== Homo sapiens ZBTB40 (Zinc finger and BTB domain-containing protein 40) ==

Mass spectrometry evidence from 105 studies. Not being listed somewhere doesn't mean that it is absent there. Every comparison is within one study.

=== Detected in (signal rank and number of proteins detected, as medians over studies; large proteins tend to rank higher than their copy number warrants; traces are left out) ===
* D283 Med cells: no. 1300 of 9600 (1 study)
* NCI-H929 cells: no. 1800 of 8500 (1 study)
* MDA-MB-468 cells: no. 2500 of 11000 (1 study)
* COR-L24 cells: no. 2200 of 8500 (1 study)
* KYSE-270 cells: no. 2200 of 8300 (1 study)
* OV81.2 cells: no. 2100 of 7200 (1 study)
* 1321N1 cells: no. 2900 of 11000 (1 study)
* MFM223 and MDA-MB-231 cells: no. 2400 of 6900 (1 study)
* Jurkat cells: no. 2700 of 7700 (3 studies, 2600 to 6100)
* OVCAR-3 cells: no. 2700 of 7300 (1 study)
* OV231 cells: no. 2800 of 7200 (1 study)
* JJN-3 cells: no. 3100 of 8400 (1 study)
* Kasumi-1 cells: no. 2400 of 4500 (1 study)
* PEO1 cells: no. 2900 of 6300 (1 study)
* SK-MEL-28 cells: no. 3900 of 11000 (1 study)
* KBM-7 cells: no. 3400 of 7500 (1 study)
* LS180 cells: no. 4400 of 11000 (1 study)
* KM12L4a cells: no. 3300 of 5600 (1 study)
* TEX cells: no. 3700 of 6800 (1 study)
* colon cancer cells: no. 3500 of 6100 (1 study)
* NALM-6 cells: no. 4100 of 8100 (1 study)
* OCI-Ly1 cells: no. 4100 of 7900 (1 study)
* Hs 578T cells: no. 3500 of 5800 (1 study)
* RC-K8 cells: no. 4100 of 7800 (1 study)
* iPSC-derived cardiomyocytes: no. 4300 of 8600 (2 studies, 3800 to 4800)
* induced pluripotent stem cells: no. 4200 of 8000 (3 studies, 4100 to 5500)
* Huh7 cells: no. 4800 of 9800 (3 studies, 4100 to 4900)
* MM.1S cells: no. 4500 of 8300 (1 study)
* CD4+ T cells: no. 4300 of 7700 (1 study)
* T-ALL cells: no. 4300 of 7500 (1 study)
* N/TERT-1 keratinocytes: no. 4200 of 6900 (1 study)
* heart left ventricle: no. 3700 of 5500 (1 study)
* cancer cell lines: no. 4300 of 7300 (1 study)
* K562 cells: no. 4600 of 8200 (2 studies, 4400 to 4900)
* MEL202 R625G-DEG cells: no. 4600 of 7900 (1 study)
* SEM cells: no. 4800 of 8100 (1 study)
* lentoid bodies: no. 4900 of 8700 (1 study)
* HFFF-TERT fibroblasts (Homo sapiens with human cytomegalovirus): no. 4600 of 7300 (1 study)
* 293T cells: no. 4700 of 7600 (1 study)
* 293T cells (Homo sapiens with Severe acute respiratory syndrome coronavirus 2): no. 4800 of 7600 (1 study)
* MCF7 cells: no. 4800 of 7800 (5 studies, 2000 to 5700)
* HEK293 cells: no. 4900 of 7800 (8 studies, middle half 4200 to 5500)
* VCaP cells: no. 4700 of 7100 (1 study)
* Huh7 cells (Homo sapiens with Severe acute respiratory syndrome coronavirus 2): no. 4900 of 7600 (1 study)
* HCT116 cells: no. 5600 of 9700 (2 studies, 5100 to 6000)
* HEK293T cells: no. 5400 of 9000 (4 studies, 3700 to 6700)
* TIG-3 cells: no. 4700 of 6700 (1 study)
* CD34+ hematopoietic stem/progenitor cells: no. 4800 of 7000 (1 study)
* NB1 cells: no. 5300 of 8300 (2 studies, 4400 to 6200)
* iPSC-derived neural cells: no. 5400 of 8300 (1 study)
* KCNR cells: no. 5600 of 8700 (1 study)
* SU.86.86 cells: no. 5400 of 7900 (1 study)
* SH-SY5Y cells: no. 5900 of 9400 (4 studies, 5400 to 6200)
* HT-1080 cells: no. 5600 of 8500 (2 studies, 5600 to 5700)
* iPSC-derived macrophages: no. 5800 of 9100 (1 study)
* Flp-In T-REx 293 cells: no. 5600 of 8300 (1 study)
* Mast97 cells: no. 5800 of 8700 (1 study)
* MAST109 cells: no. 5800 of 8700 (1 study)
* HepG2 cells: no. 5900 of 8900 (2 studies, 5600 to 6200)
* lymphoma cell lines: no. 6000 of 9100 (1 study)
* U2OS cells: no. 6000 of 8700 (3 studies, 4400 to 6900)
* embryonic stem cells: no. 6100 of 9000 (3 studies, 3800 to 6100)
* embryoid bodies: no. 6600 of 9500 (1 study)
* Merkel cell carcinoma xenograft tumor (Homo sapiens with Mus musculus): no. 7200 of 11000 (1 study)

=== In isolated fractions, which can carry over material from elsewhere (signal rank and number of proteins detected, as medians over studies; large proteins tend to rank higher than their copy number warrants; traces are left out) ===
* RPE1 cells, chromatin: no. 1100 of 4600 (1 study)
* Huh7 cells, nucleus: no. 1200 of 4200 (1 study)
* HEK293 cells, chromatin: no. 1300 of 4500 (1 study)

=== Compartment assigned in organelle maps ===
* nucleus: NCI-H2009 cells, HEK293 cells, iNeurons
* nucleus, including speckles: HCC827 cells, MCF7 cells

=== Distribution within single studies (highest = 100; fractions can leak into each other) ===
* T47D cells 100, MDA-MB-157 cells 71, MCF7 cells 59, SUM149PT cells 58, down to HCC1419 cells 54
* MDA-MB-453 cells 100, HCC1599 cells 84, HCC2157 cells 83, SUM185PE cells 62, down to HCC1937 cells 52
* fractions of neural stem cells: nucleus 100, whole 25, cytosol 9

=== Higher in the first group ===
* embryoid body differentiation vs undifferentiated stem cells, in embryoid bodies differentiated from human H9 embryonic stem cells vs human H9 embryonic stem cells: 1.4x (n=3)
* MLN4924 (2 µM, 24 h) vs DMSO, in human HEK293T cells: 1.8x (n=3)
* cPDS vs untreated, in human HEK293T cells: 1.8x (n=5)
* MG132 vs DMSO in complete medium, in human HEK293T cells: 2.4x (n=4)
* MG132 vs DMSO in cysteine-free medium, in human HEK293T cells: 1.6x (n=4)
* MG132 (from 2 h after infection) vs no MG132, in vaccinia virus infection at 12 h, in human HFFF-TERT fibroblasts: 1.5x (n=3)
* Torin2 (24 h) vs DMSO, in human HMC3 microglial cells: 1.9x (n=3)
* iPSC 201B7 vs parental dermal fibroblasts, in human induced pluripotent stem cells 201B7 vs human dermal fibroblasts HDF1388 in culture: 2.1x (n=3)
* day 3 of neuronal differentiation vs undifferentiated iPSCs, in human KOLF2.1J iPSCs differentiated into neurons in culture: 1.6x (n=5)
* day 4 of differentiation vs day 0 iPSCs, in human Ff-I01 iPSCs differentiated into hepatocyte-like cells in 2D culture: 3.1x (n=2)
* day 7 of differentiation vs day 0 iPSCs, in human Ff-I01 iPSCs differentiated into hepatocyte-like cells in 2D culture: 2.3x (n=3)
* day 9 of differentiation vs day 0 iPSCs, in human Ff-I01 iPSCs differentiated into hepatocyte-like cells in 2D culture: 2.7x (n=3)
* day 11 of differentiation vs day 0 iPSCs, in human Ff-I01 iPSCs differentiated into hepatocyte-like cells in 2D culture: 2.8x (n=3); this study has 2 more such comparisons
* differentiation day 1 (24 h) vs proliferating myoblasts (day -1), in immortalized human KM155C25 skeletal muscle satellite cells: 1.4x (n=3)
* differentiation day 2 (48 h) vs proliferating myoblasts (day -1), in immortalized human KM155C25 skeletal muscle satellite cells: 1.4x (n=3)
* day 18 vs day 0 of neuronal induction, 3D culture, in human ReNcell neural stem cells differentiated into neurons: 1.3x (n=2)
* 12 h after enzymatic dissociation vs undissociated monolayer, in human induced pluripotent stem cell-derived retinal pigment epithelium monolayers: 1.3x (n=3)
* 48 h after enzymatic dissociation vs undissociated monolayer, in human induced pluripotent stem cell-derived retinal pigment epithelium monolayers: 1.7x (n=3)
* 10 µM TCBPA vs DMSO (8 days), in in vitro differentiated human SGBS adipocytes: 2x (n=4)

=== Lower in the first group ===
* FBL knockdown vs scrambled control, 96 h, in cultured human cells: 2.8x (n=3)
* YRDC knockdown vs control knockdown, both in high threonine medium, in human GSC456 glioblastoma stem cells: 1.6x (n=4)
* replicative senescent vs proliferative, in NP-40-insoluble fraction of human IMR90 lung fibroblasts: 1.6x (n=4)
* replicative senescent vs proliferative, in total lysate of human IMR90 lung fibroblasts: 1.9x (n=4)
* induced hepatocytes vs iPSCs, both control, in induced hepatocytes differentiated from human iPSCs in culture vs human induced pluripotent stem cells: 1.7x (n=5)
* day 10 vs day 0 of neuronal differentiation, in H9 human embryonic stem cells differentiating into induced neurons by NGN2 induction: 1.3x (n=2)
* day 7 of neuronal induction vs undifferentiated iPSCs, in human iPSC-derived cells carrying doxycycline-inducible NGN2, cultured feeder-free: 1.9x (n=3)
* day 14 of neuronal differentiation vs undifferentiated iPSCs, in human KOLF2.1J iPSCs differentiated into neurons in culture: 2.6x (n=5)
* day 21 of neuronal differentiation vs undifferentiated iPSCs, in human KOLF2.1J iPSCs differentiated into neurons in culture: 2.1x (n=5)
* chronic BRAF-inhibitor resistant vs parental, both DMSO-treated, in human K029A melanoma cells: 1.4x (n=3)
* tamoxifen-resistant (TAMR) vs parental, both serum-starved and unstimulated, in human MCF7 breast cancer cells: 1.5x (n=3)
* MVA infection with cytosine arabinoside (12 h) vs mock-infected (12 h), in PMA-differentiated human THP-1 macrophages: 1.5x (n=2)
* Bardoxolone vs DMSO, in human U2OS cells: 1.6x (n=4)

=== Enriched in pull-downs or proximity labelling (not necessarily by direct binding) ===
* PU.1-BirA vs NLS-BirA, in BirA fusion streptavidin pull-downs from human CTV-1 cells: 5.2x (n=3)
* MAFG miniTurbo pull-down (DMSO) vs NLS-miniTurbo control, in streptavidin pull-downs of biotinylated proteins from human HEK293T cells expressing miniTurbo fusions: quantified only in MAFG DMSO (n=2)
* TRIM24 pull-down vs IgG, in RIME pull-downs from human MCF-7 cells: quantified only in MCF-7 TRIM24 (n=4)
* C/EBPα p42-BirA vs BirA alone, in neutravidin pull-downs of biotinylated proteins from human NB4 cells expressing BirA ligase: 7.6x (n=8)
* C/EBPα p30-BirA vs BirA alone, in neutravidin pull-downs of biotinylated proteins from human NB4 cells expressing BirA ligase: 6.5x (n=4)
* SUMO2/3 pull-down vs IgG control pull-down, vehicle-treated, in RIME chromatin pull-downs from human VCaP cells: quantified only in SUMO DMSO vehicle (n=3)

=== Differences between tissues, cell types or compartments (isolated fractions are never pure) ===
* nucleus vs cytosol, resting cells, in Homo sapiens CD4+ T cells: 4.8x higher (n=3)
* nucleus vs whole cell input, in human neural stem cells: 4x higher (n=4)
* nucleus vs cytosol, in human neural stem cells: 11x higher (n=4)

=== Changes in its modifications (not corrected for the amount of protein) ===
* S223 phosphorylation (Q9NUA8): 10% serum (10 min) vs untreated, in human MIA PaCa-2 cells: 48x higher (n=4)
* S703 phosphorylation (Q9NUA8): vvDD-IL2 vaccinia virus infection vs mock, in human PANC-1 pancreatic carcinoma cells: 1.9x higher (n=4)
* S728 phosphorylation (Q9NUA8): brigatinib (2.5 µM, 24 h) vs untreated, in human OVCAR-8 ovarian cancer cells: 1.5x higher (n=3)
* S728 phosphorylation (Q9NUA8): DYRK1A(WT)-SFB overexpression vs parental, in human RPE-1 retinal pigment epithelial cells: 1.5x lower (n=4)
* S728 phosphorylation (Q9NUA8): kinase-dead DYRK1A(K188R)-SFB vs wild-type DYRK1A-SFB overexpression, in human RPE-1 retinal pigment epithelial cells: 1.7x higher (n=4)